FAM151A Protein FAM151A, Homo sapiens

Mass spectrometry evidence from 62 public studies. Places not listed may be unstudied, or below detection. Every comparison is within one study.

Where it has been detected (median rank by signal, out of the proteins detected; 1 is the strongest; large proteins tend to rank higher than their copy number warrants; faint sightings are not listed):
  kidney tubules; #600 of 5000 (1 study)
  naive pluripotent stem cells; #600 of 4300 (1 study)
  blastocyst; #720 of 5800 (1 study)
  bile; #460 of 2000 (2 studies, 390 to 530)
  Huh7 cells (Homo sapiens with SARS coronavirus); #860 of 6500 (1 study)
  induced hepatocytes; #880 of 5900 (1 study)
  kidney; #670 of 2700 (10 studies, middle half 520 to 970)
  urine; #650 of 2000 (7 studies, 230 to 1500)
  feces; #400 of 610 (1 study)
  amniotic fluid; #680 of 1700 (2 studies, 440 to 910)
  kidney cortex; #1100 of 4600 (2 studies, 1100 to 1200)
  Huh7 cells (Homo sapiens with MERS coronavirus); #1400 of 6900 (1 study)
  Huh7 cells; #1600 of 7900 (6 studies, 860 to 4800)
  hepatic progenitor cells; #1100 of 3400 (1 study)
  Huh7 cells (Homo sapiens with Dengue virus); #900 of 1800 (1 study)
  kidney tubulointerstitium; #1800 of 6800 (1 study)
  Huh7 cells (Homo sapiens with Severe acute respiratory syndrome coronavirus 2); #1900 of 5900 (2 studies, 930 to 2900)
  Caco-2 cells; #1900 of 4500 (5 studies, 610 to 3100)
  tonsil; #2000 of 5000 (1 study)
  Huh-7 Lunet cells; #1700 of 2700 (1 study)
  Caco-2 cells (Homo sapiens with Severe acute respiratory syndrome coronavirus 2); #2600 of 5900 (2 studies, 2100 to 3000)
  liver; #2700 of 5600 (5 studies, 550 to 2800)
  hepatocyte-like cells; #2100 of 3300 (1 study)
  HepG2 cells; #4900 of 8400 (2 studies, 4300 to 5600)
  Calu-3 cells; #4900 of 7400 (1 study)
  Calu-3 cells (Homo sapiens with Severe acute respiratory syndrome coronavirus 2); #4900 of 7400 (1 study)

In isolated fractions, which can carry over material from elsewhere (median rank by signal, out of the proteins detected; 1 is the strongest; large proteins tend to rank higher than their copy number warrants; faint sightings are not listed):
  amniotic fluid, extracellular vesicles; #43 of 3400 (3 studies, 36 to 180)
  virions (Zaire ebolavirus with Homo sapiens); #120 of 3300 (1 study)
  Caco-2 cells, extracellular vesicles; #330 of 1700 (1 study)
  urine, extracellular vesicles; #400 of 2200 (4 studies, 350 to 790)
  Caco-2 cells, culture medium; #610 of 2200 (1 study)
  liver, microsomes; #1000 of 3800 (1 study)

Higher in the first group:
  induced hepatocytes vs iPSCs, both control — induced hepatocytes differentiated from human iPSCs in culture vs human induced pluripotent stem cells — 1.8-fold (n=5)
  day 11 of differentiation vs day 0 iPSCs — human Ff-I01 iPSCs differentiated into hepatocyte-like cells in 2D culture — 4.2-fold (n=3)
  day 13 of differentiation vs day 0 iPSCs — human Ff-I01 iPSCs differentiated into hepatocyte-like cells in 2D culture — 21-fold (n=3)
  day 17 of differentiation vs day 0 iPSCs — human Ff-I01 iPSCs differentiated into hepatocyte-like cells in 2D culture — 67-fold (n=2)
  day 21 of differentiation vs day 0 iPSCs — human Ff-I01 iPSCs differentiated into hepatocyte-like cells in 2D culture — 17-fold (n=3)
  rosiglitazone vs DMSO (8 days) — in vitro differentiated human SGBS adipocytes — 1.5-fold (n=3)
  10 µM TBBPA vs DMSO (8 days) — in vitro differentiated human SGBS adipocytes — 1.7-fold (n=4)
  10 µM TBBPS vs DMSO (8 days) — in vitro differentiated human SGBS adipocytes — 1.6-fold (n=4)
  10 µM TCBPS vs DMSO (8 days) — in vitro differentiated human SGBS adipocytes — 1.5-fold (n=4)

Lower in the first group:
  term vs second trimester gestation — extracellular vesicles isolated from human amniotic fluid — 220-fold (n=6)
  HNF4A DNA-binding domain deletion vs wild type, at day 9 — hepatic progenitor cells (day 9 of differentiation) derived from human embryonic stem cells — quantified only in Day 9 WT (n=4)
  HNF4A DNA-binding domain deletion vs wild type, at day 16 — immature hepatocytes (day 16 of differentiation) derived from human embryonic stem cells — quantified only in Day 16 WT (n=4)
  chromophobe renal cell carcinoma tumour vs adjacent healthy kidney tissue — adjacent non-tumour kidney tissue from patients with chromophobe renal cell carcinoma — quantified only in healthy kidney (n=10)
  autoimmune hepatitis vs metabolic dysfunction-associated steatotic liver disease — liver tissue of adults — 2.4-fold (n=15)
  recipients 4 weeks after transplantation vs donors before transplantation — urine of people in living kidney transplantation — 1.9-fold (n=23)